VHA-G1 V-type proton ATPase subunit G1, Arabidopsis thaliana

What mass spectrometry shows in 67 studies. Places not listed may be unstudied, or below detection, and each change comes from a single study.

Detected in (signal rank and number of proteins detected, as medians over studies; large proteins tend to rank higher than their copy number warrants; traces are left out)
• leaf trichomes: no. 14 of 940 (1 study)
• cell suspension culture: no. 340 of 4800 (1 study)
• root: no. 570 of 6100 (4 studies, 310 to 2400)
• cultured cells: no. 510 of 3500 (3 studies, 190 to 1000)
• dry seed: no. 500 of 2800 (1 study)
• leaf: no. 460 of 2000 (14 studies, middle half 260 to 600)
• shoot: no. 750 of 4400 (3 studies, 640 to 2700)
• seedling: no. 780 of 3800 (17 studies, middle half 520 to 1300)
• whole plant: no. 1000 of 4600 (5 studies, 760 to 2400)
• leaf epidermis: no. 930 of 3700 (1 study)
• leaf epidermis (Arabidopsis thaliana with Fusarium graminearum): no. 1100 of 3600 (1 study)
• mature pollen: no. 1800 of 3700 (1 study)
• seedling (Arabidopsis thaliana with Actinacidiphila cocklensis): no. 1600 of 2400 (1 study)
• rosette: no. 3000 of 4600 (2 studies, 2600 to 3400)
• seed: no. 4500 of 7800 (1 study)

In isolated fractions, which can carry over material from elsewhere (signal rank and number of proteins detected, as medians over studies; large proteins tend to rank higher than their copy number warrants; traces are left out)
• leaf, membranes: no. 62 of 2600 (1 study)
• hypocotyl, membranes: no. 37 of 910 (1 study)
• chloroplasts: no. 140 of 3700 (1 study)
• root, plasma membrane: no. 240 of 4800 (1 study)
• seedling, heat-stable proteome: no. 130 of 650 (1 study)
• leaf, ammonium sulfate fraction: no. 200 of 1300 (1 study)
• germinating seed, heat-stable proteome: no. 140 of 490 (1 study)
• leaf, Golgi apparatus: no. 200 of 730 (1 study)
• cultured cells, clathrin-coated vesicles: no. 430 of 3400 (1 study)
• shoot, thylakoids: no. 410 of 2600 (1 study)
• leaf, thylakoid membranes: no. 380 of 2000 (1 study)
• hypocotyl, cytosol: no. 480 of 2900 (1 study)
• cell suspension culture, soluble fraction: no. 790 of 6000 (1 study)
• leaf apoplast, apoplastic fluid: no. 500 of 1800 (1 study)
• leaf apoplast, apoplastic fluid (Arabidopsis thaliana with Albugo laibachii): no. 590 of 2000 (1 study)

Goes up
• chs5 mutant vs Col-0 wild type, both mock-inoculated, in axenic Arabidopsis thaliana seedlings grown in vitro for 24 days: 3.6x (n=3)

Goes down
• ciaf1-1 mutant vs wild type Col-0, in leaves of mature rosette of Arabidopsis thaliana: 1.4x (n=2)
• cold (5 °C, 7 days) in the dark vs 20 °C at standard light, both with dexamethasone, in leaves of hydroponically grown Arabidopsis thaliana plants carrying dexamethasone-inducible Agrobacterium ipt (DEX:IPT): 1.8x
• imbibed (48 h) vs after-ripened seeds, monosomal fraction, in seeds of Arabidopsis thaliana accession Cvi-0: 7x (n=3)
• Cvi-0 vs Col-0, imbibed seeds, monosomal fraction, in seeds of Arabidopsis thaliana accession Cvi-0 vs seeds of Arabidopsis thaliana accession Col-0: 16x (n=3)

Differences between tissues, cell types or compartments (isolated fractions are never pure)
• purified trichomes vs trichome-depleted leaf, in Arabidopsis thaliana: 8.2x higher (n=4)

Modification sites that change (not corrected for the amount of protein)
• K87 ubiquitination (K-ε-GG) (O82628): dexamethasone (10 µM, 6 h, VND7 induction) vs mock, in VND7-VP16-GR line, in 10-day-old Arabidopsis thaliana seedlings: quantified only in VND7 mock (n=4)